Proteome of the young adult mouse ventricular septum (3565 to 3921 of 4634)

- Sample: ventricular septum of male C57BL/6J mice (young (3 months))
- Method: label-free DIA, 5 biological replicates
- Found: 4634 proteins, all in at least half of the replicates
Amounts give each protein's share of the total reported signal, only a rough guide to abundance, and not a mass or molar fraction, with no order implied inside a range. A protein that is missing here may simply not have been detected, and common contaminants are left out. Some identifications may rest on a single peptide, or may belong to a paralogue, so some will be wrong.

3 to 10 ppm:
- Adamtsl4 ADAMTS-like protein 4
- Adgrf5 Adhesion G protein-coupled receptor F5
- Akap9 A-kinase anchor protein 9
- Aldh18a1 Delta-1-pyrroline-5-carboxylate synthase
- Aldh1l1 Cytosolic 10-formyltetrahydrofolate dehydrogenase
- Alg2 Alpha-1,3/1,6-mannosyltransferase ALG2
- Alx4 Homeobox protein aristaless-like 4
- Anapc1 Anaphase-promoting complex subunit 1
- Ap1m1 AP-1 complex subunit mu-1
- Apbb2 Amyloid beta precursor protein binding family B member 2
- Apob Apolipoprotein B-100
- Aqr RNA helicase aquarius
- Arap1 Arf-GAP with Rho-GAP domain, ANK repeat and PH domain-containing protein 1
- Arhgap26 Rho GTPase-activating protein 26
- Arhgap5 Rho GTPase-activating protein 5
- Arhgef10l Rho guanine nucleotide exchange factor 10-like protein
- Arl6 ADP-ribosylation factor-like protein 6
- Armc6 Armadillo repeat-containing protein 6
- Arsb Arylsulfatase B
- Art4 Ecto-ADP-ribosyltransferase 4
- Ascc1 Activating signal cointegrator 1 complex subunit 1
- Ass1 Argininosuccinate synthase
- Atg7 Ubiquitin-like modifier-activating enzyme ATG7
- Atg9a Autophagy-related protein 9A
- Atp1b2 Sodium/potassium-transporting ATPase subunit beta-2
- Azgp1 Zinc-alpha-2-glycoprotein
- Baz2b Bromodomain adjacent to zinc finger domain protein 2B
- Bmal1 Basic helix-loop-helix ARNT-like protein 1
- Bud31 Protein BUD31 homolog
- C8b Complement component C8 beta chain
- Ca8 Carbonic anhydrase-related protein
- Calcrl Calcitonin gene-related peptide type 1 receptor
- Casp7 Caspase-7
- Casp8 Caspase-8
- Casp9 Caspase-9
- Cbl E3 ubiquitin-protein ligase CBL
- Cc2d1b Coiled-coil and C2 domain-containing protein 1B
- Ccdc22 Coiled-coil domain-containing protein 22
- Cd44 CD44 antigen
- Cd5l CD5 antigen-like
- Cdc73 Parafibromin
- Cdk6 Cyclin-dependent kinase 6
- Cdkn2aip CDKN2A-interacting protein
- Celf2 CUGBP Elav-like family member 2
- Cend1 Cell cycle exit and neuronal differentiation protein 1
- Cherp Calcium homeostasis endoplasmic reticulum protein
- Chmp3 Charged multivesicular body protein 3
- Cma1 Chymase
- Commd1 COMM domain-containing protein 1
- Commd5 COMM domain-containing protein 5
- Coq8b Atypical kinase COQ8B, mitochondrial
- Creg1 Protein CREG1
- Crppa D-ribitol-5-phosphate cytidylyltransferase
- Cryzl1 Quinone oxidoreductase-like protein 1
- Csnk2b Casein kinase II subunit beta
- Cstf3 Cleavage stimulation factor subunit 3
- Ctc1 CST complex subunit CTC1
- Ctsl Procathepsin L
- Cul4b Cullin-4B
- Cyp51a1 Lanosterol 14-alpha demethylase
- Dab2ip Disabled homolog 2-interacting protein
- Ddx50 ATP-dependent RNA helicase DDX50
- Dennd4b DENN domain-containing protein 4B
- Deptor DEP domain-containing mTOR-interacting protein
- Dhrs13 Dehydrogenase/reductase SDR family member 13
- Dido1 Death-inducer obliterator 1
- Dipk2a Divergent protein kinase domain 2A
- Dnajb1 DnaJ homolog subfamily B member 1
- Dnajc4 DnaJ homolog subfamily C member 4
- Dpysl4 Dihydropyrimidinase-related protein 4
- Dtx3l E3 ubiquitin-protein ligase DTX3L
- Dvl3 Segment polarity protein dishevelled homolog DVL-3
- Dym Dymeclin
- Eif2d Eukaryotic translation initiation factor 2D
- Elp1 Elongator complex protein 1
- Ergic3 Endoplasmic reticulum-Golgi intermediate compartment protein 3
- Exosc4 Exosome complex component RRP41
- Eya3 Protein phosphatase EYA3
- Fam114a2 Protein FAM114A2
- Fam210b Protein FAM210B, mitochondrial
- Fam241b Protein FAM241B
- Fbxo21 F-box only protein 21
- Fbxo30 F-box only protein 30
- Fcgr2 Low affinity immunoglobulin gamma Fc region receptor II
- Fgl2 Fibroleukin
- Fhod1 FH1/FH2 domain-containing protein 1
- Fnta Protein farnesyltransferase/geranylgeranyltransferase type-1 subunit alpha
- Gak Cyclin-G-associated kinase
- Galnt1 Polypeptide N-acetylgalactosaminyltransferase 1
- Ganc Neutral alpha-glucosidase C
- Gcsh Glycine cleavage system H protein, mitochondrial
- Gga2 ADP-ribosylation factor-binding protein GGA2
- Gigyf1 GRB10-interacting GYF protein 1
- Gmds GDP-mannose 4,6 dehydratase
- Gopc Golgi-associated PDZ and coiled-coil motif-containing protein
- Gpm6a Neuronal membrane glycoprotein M6-a
- Gramd4 GRAM domain-containing protein 4
- Gtf2a2 Transcription initiation factor IIA subunit 2
- Gtf2b Transcription initiation factor IIB
- Gtpbp2 GTP-binding protein 2
- Hax1 HCLS1-associated protein X-1
- Hgfac Hepatocyte growth factor activator serine protease
- Hgsnat Heparan-alpha-glucosaminide N-acetyltransferase
- Hook1 Protein Hook homolog 1
- Hspa13 Heat shock 70 kDa protein 13
- Hycc1 Hyccin
- Iah1 Isoamyl acetate-hydrolyzing esterase 1 homolog
- Ifi204 Interferon-activable protein 204
- Ihh Indian hedgehog protein
- Il16 Pro-interleukin-16
- Impact Protein IMPACT
- Irgm2 Immunity-related GTPase family M protein 2
- Kcnj5 G protein-activated inward rectifier potassium channel 4
- Kcnq1 Potassium voltage-gated channel subfamily KQT member 1
- Kif16b Kinesin-like protein KIF16B
- Kif21a Kinesin-like protein KIF21A
- Klhl31 Kelch-like protein 31
- Krt19 Keratin, type I cytoskeletal 19
- Krt8 Keratin, type II cytoskeletal 8
- Lamtor1 Ragulator complex protein LAMTOR1
- Larp4 La-related protein 4
- Lipt1 Lipoyl amidotransferase LIPT1, mitochondrial
- Lpcat1 Lysophosphatidylcholine acyltransferase 1
- Lrsam1 E3 ubiquitin-protein ligase LRSAM1
- Lsg1 Large subunit GTPase 1 homolog
- Luc7l Putative RNA-binding protein Luc7-like 1
- Lzic Protein LZIC
- Mad1l1 Mitotic spindle assembly checkpoint protein MAD1
- Mad2l1 Mitotic spindle assembly checkpoint protein MAD2A
- Man2a1 Alpha-mannosidase 2
- Mark1 Serine/threonine-protein kinase MARK1
- Mcf2l Guanine nucleotide exchange factor DBS
- Mcm2 DNA replication licensing factor MCM2
- Mef2d Myocyte-specific enhancer factor 2D
- Mepce 7SK snRNA methylphosphate capping enzyme
- Mettl13 eEF1A lysine and N-terminal methyltransferase
- Mettl15 12S rRNA N(4)-cytidine methyltransferase METTL15
- Micu3 Calcium uptake protein 3, mitochondrial
- Mindy2 Ubiquitin carboxyl-terminal hydrolase MINDY-2
- Mocs1 Molybdenum cofactor biosynthesis protein 1
- Mon2 Protein MON2 homolog
- Mospd2 Motile sperm domain-containing protein 2
- Mpp7 MAGUK p55 subfamily member 7
- Mprip Myosin phosphatase Rho-interacting protein
- Mrc2 C-type mannose receptor 2
- Mrm2 rRNA methyltransferase 2, mitochondrial
- Mrpl51 Large ribosomal subunit protein mL51
- Mtfr1 Mitochondrial fission regulator 1
- Mtr Methionine synthase
- Mttp Microsomal triglyceride transfer protein large subunit
- Naa80 N-alpha-acetyltransferase 80
- Ncbp3 Nuclear cap-binding protein subunit 3
- Nedd1 Protein NEDD1
- Nelfb Negative elongation factor B
- Nemp1 Nuclear envelope integral membrane protein 1
- Noa1 Nitric oxide-associated protein 1
- Nova2 RNA-binding protein Nova-2
- Npc1 NPC intracellular cholesterol transporter 1
- Nt5m 5'(3')-deoxyribonucleotidase, mitochondrial
- Nudt16l1 Tudor-interacting repair regulator protein
- Nudt18 8-oxo-dGDP phosphatase NUDT18
- Nup160 Nuclear pore complex protein Nup160
- Nup188 Nucleoporin NUP188
- Osbpl6 Oxysterol-binding protein-related protein 6
- Ostf1 Osteoclast-stimulating factor 1
- P01630 Ig kappa chain V-II region 7S34.1
- P01843 Ig lambda-1 chain C region
- P33monox Putative monooxygenase p33MONOX
- Parn Poly(A)-specific ribonuclease PARN
- Pcnt Pericentrin
- Pcolce Procollagen C-endopeptidase enhancer 1
- Pde2a cGMP-dependent 3',5'-cyclic phosphodiesterase
- Pdss2 All trans-polyprenyl-diphosphate synthase PDSS2
- Pef1 Peflin
- Pex26 Peroxisome assembly protein 26
- Phf11 PHD finger protein 11
- Phka2 Phosphorylase b kinase regulatory subunit alpha, liver isoform
- Pik3r1 Phosphatidylinositol 3-kinase regulatory subunit alpha
- Pitpnm2 Membrane-associated phosphatidylinositol transfer protein 2
- Plekha1 Pleckstrin homology domain-containing family A member 1
- Plscr1 Phospholipid scramblase 1
- Pltp Phospholipid transfer protein
- Plxna1 Plexin-A1
- Plxnd1 Plexin-D1
- Pm20d1 N-fatty-acyl-amino acid synthase/hydrolase PM20D1
- Ppm1g Protein phosphatase 1G
- Ppm1l Protein phosphatase 1L
- Ppp6r1 Serine/threonine-protein phosphatase 6 regulatory subunit 1
- Ppp6r2 Serine/threonine-protein phosphatase 6 regulatory subunit 2
- Prkag2 5'-AMP-activated protein kinase subunit gamma-2
- Prmt3 Protein arginine N-methyltransferase 3
- Prorp Mitochondrial ribonuclease P catalytic subunit
- Prpf3 U4/U6 small nuclear ribonucleoprotein Prp3
- Prpf38a Pre-mRNA-splicing factor 38A
- Psap Prosaposin
- Ptges3l Putative protein PTGES3L
- Ptp4a3 Protein tyrosine phosphatase type IVA 3
- Ptpn6 Tyrosine-protein phosphatase non-receptor type 6
- Ptpn9 Tyrosine-protein phosphatase non-receptor type 9
- Pusl1 tRNA pseudouridine synthase-like 1
- Pwp1 Periodic tryptophan protein 1 homolog
- Pygl Glycogen phosphorylase, liver form
- Q8C3W1 Uncharacterized protein C1orf198 homolog
- Qrich1 Transcriptional regulator QRICH1
- Qsox2 Sulfhydryl oxidase 2
- Rad23b UV excision repair protein RAD23 homolog B
- Raf1 RAF proto-oncogene serine/threonine-protein kinase
- Ralgapa1 Ral GTPase-activating protein subunit alpha-1
- Ranbp10 Ran-binding protein 10
- Rap1gds1 Rap1 GTPase-GDP dissociation stimulator 1
- Rbm17 Splicing factor 45
- Rbm22 Pre-mRNA-splicing factor RBM22
- Rbm5 RNA-binding protein 5
- Rbms2 RNA-binding motif, single-stranded-interacting protein 2
- Rbpms2 RNA-binding protein with multiple splicing 2
- Rbsn Rabenosyn-5
- Rcc1l RCC1-like G exchanging factor-like protein
- Rchy1 RING finger and CHY zinc finger domain-containing protein 1
- Reps1 RalBP1-associated Eps domain-containing protein 1
- Rnf166 E3 ubiquitin-protein ligase RNF166
- Rpa2 Replication protein A 32 kDa subunit
- Rwdd1 RWD domain-containing protein 1
- Rxrg Retinoic acid receptor RXR-gamma
- S100a10 Protein S100-A10
- S100a11 Protein S100-A11
- Sardh Sarcosine dehydrogenase, mitochondrial
- Sarg Specifically androgen-regulated gene protein
- Scamp1 Secretory carrier-associated membrane protein 1
- Scly Selenocysteine lyase
- Sdsl Serine dehydratase-like
- Sec61a2 Protein transport protein Sec61 subunit alpha isoform 2
- Seh1l Nucleoporin SEH1
- Selenos Selenoprotein S
- Sergef Secretion-regulating guanine nucleotide exchange factor
- Sestd1 SEC14 domain and spectrin repeat-containing protein 1
- Sfxn3 Sideroflexin-3
- Sfxn4 Sideroflexin-4
- Sgce Epsilon-sarcoglycan
- Sgta Small glutamine-rich tetratricopeptide repeat-containing protein alpha
- Sh2b1 SH2B adapter protein 1
- Sh2d4a SH2 domain-containing protein 4A
- Skp1 S-phase kinase-associated protein 1
- Slc25a19 Mitochondrial thiamine pyrophosphate carrier
- Slc2a1 Solute carrier family 2, facilitated glucose transporter member 1
- Smcr8 Guanine nucleotide exchange protein SMCR8
- Smpdl3a Cyclic GMP-AMP phosphodiesterase SMPDL3A
- Smug1 Single-strand selective monofunctional uracil DNA glycosylase
- Spart Spartin
- Srpk2 SRSF protein kinase 2
- St3gal5 Lactosylceramide alpha-2,3-sialyltransferase
- Stambp STAM-binding protein
- Stard10 START domain-containing protein 10
- Stard3nl STARD3 N-terminal-like protein
- Stk10 Serine/threonine-protein kinase 10
- Styxl2 Serine/threonine/tyrosine-interacting-like protein 2
- Sult1a1 Sulfotransferase 1A1
- Syf2 Pre-mRNA-splicing factor SYF2
- Syne3 Nesprin-3
- Tbcd Tubulin-specific chaperone D
- Tdrkh Tudor and KH domain-containing protein
- Tie1 Tyrosine-protein kinase receptor Tie-1
- Tigar Fructose-2,6-bisphosphatase TIGAR
- Tk2 Thymidine kinase 2, mitochondrial
- Tmem168 Transmembrane protein 168
- Tmem19 Transmembrane protein 19
- Tmtc3 Protein O-mannosyl-transferase TMTC3
- Tom1 Target of Myb1 membrane trafficking protein
- Top3b DNA topoisomerase 3-beta-1
- Tp53bp1 TP53-binding protein 1
- Trafd1 TRAF-type zinc finger domain-containing protein 1
- Trappc10 Trafficking protein particle complex subunit 10
- Trappc2l Trafficking protein particle complex subunit 2-like protein
- Trim12a Tripartite motif-containing protein 12A
- Trim47 E3 ubiquitin-protein ligase TRIM47
- Trmt1l tRNA (guanine(27)-N(2))-dimethyltransferase
- Tsc2 Tuberin
- Ttc12 Tetratricopeptide repeat protein 12
- Ttc19 Tetratricopeptide repeat protein 19, mitochondrial
- Tubb2b Tubulin beta-2B chain
- Txnl4a Thioredoxin-like protein 4A
- Uap1l1 UDP-N-acetylhexosamine pyrophosphorylase-like protein 1
- Ube4b Ubiquitin conjugation factor E4 B
- Ubr2 E3 ubiquitin-protein ligase UBR2
- Uevld Ubiquitin-conjugating enzyme E2 variant 3
- Upf2 Regulator of nonsense transcripts 2
- Vipas39 Spermatogenesis-defective protein 39 homolog
- Vps33a Vacuolar protein sorting-associated protein 33A
- Vps33b Vacuolar protein sorting-associated protein 33B
- Vps51 Vacuolar protein sorting-associated protein 51 homolog
- Washc5 WASH complex subunit 5
- Xrcc1 DNA repair protein XRCC1
- Xrcc5 X-ray repair cross-complementing protein 5
- Xrcc6 X-ray repair cross-complementing protein 6
- Ythdf2 YTH domain-containing family protein 2
- Zc3hav1 Zinc finger CCCH-type antiviral protein 1
- Zdhhc17 Palmitoyltransferase ZDHHC17
- Zer1 Protein zer-1 homolog
- Zfr Zinc finger RNA-binding protein
- Zfyve19 Abscission/NoCut checkpoint regulator
- Zhx2 Zinc fingers and homeoboxes protein 2
- Zyg11b Protein zyg-11 homolog B

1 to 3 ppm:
- Acbd3 Golgi resident protein GCP60
- Acsl5 Long-chain-fatty-acid--CoA ligase 5
- Adcy9 Adenylate cyclase type 9
- Aldh3a1 Aldehyde dehydrogenase, dimeric NADP-preferring
- Arhgap31 Rho GTPase-activating protein 31
- Arid1a AT-rich interactive domain-containing protein 1A
- B2m Beta-2-microglobulin
- Bnip3 BCL2/adenovirus E1B 19 kDa protein-interacting protein 3
- Chid1 Chitinase domain-containing protein 1
- Cog2 Conserved oligomeric Golgi complex subunit 2
- Col4a4 Collagen alpha-4(IV) chain
- Dnajc9 DnaJ homolog subfamily C member 9
- Farp1 FERM, ARHGEF and pleckstrin domain-containing protein 1
- Gimap1 GTPase IMAP family member 1
- Gnl3 Guanine nucleotide-binding protein-like 3
- Hdac1 Histone deacetylase 1
- Iap IgE-binding protein
- Ikbkb Inhibitor of nuclear factor kappa-B kinase subunit beta
- Kalrn Kalirin
- Kdr Vascular endothelial growth factor receptor 2
- Llgl1 Lethal(2) giant larvae protein homolog 1
- Map1a Microtubule-associated protein 1A
- Me2 NAD-dependent malic enzyme, mitochondrial
- Mia2 Melanoma inhibitory activity protein 2
- Mreg Melanoregulin
- Myo6 Unconventional myosin-VI
- Naa20 N-alpha-acetyltransferase 20
- Nat10 RNA cytidine acetyltransferase
- Ntn1 Netrin-1
- Pak1ip1 p21-activated protein kinase-interacting protein 1
- Parg Poly(ADP-ribose) glycohydrolase
- Pdcd6 Programmed cell death protein 6
- Phactr4 Phosphatase and actin regulator 4
- Ppp1r18 Phostensin
- Psme3 Proteasome activator complex subunit 3
- Pxk PX domain-containing protein kinase-like protein
- Pxn Paxillin
- Q80WR5 UPF0688 protein C1orf174 homolog
- Rab8b Ras-related protein Rab-8B
- Rtf1 RNA polymerase-associated protein RTF1 homolog
- Sco2 Protein SCO2 homolog, mitochondrial
- Sel1l Protein sel-1 homolog 1
- Setd6 N-lysine methyltransferase SETD6
- Shank3 SH3 and multiple ankyrin repeat domains protein 3
- Snx21 Sorting nexin-21
- Specc1l Cytospin-A
- Srgap2 SLIT-ROBO Rho GTPase-activating protein 2
- Tgfb1i1 Transforming growth factor beta-1-induced transcript 1 protein
- Ushbp1 Harmonin-binding protein USHBP1
- Vma22 Vacuolar ATPase assembly protein VMA22
- Vps26c Vacuolar protein sorting-associated protein 26C
- Vps41 Vacuolar protein sorting-associated protein 41 homolog
- Vps53 Vacuolar protein sorting-associated protein 53 homolog
- Ylpm1 YLP motif-containing protein 1
- Znf326 DBIRD complex subunit ZNF326
- Znf638 Zinc finger protein 638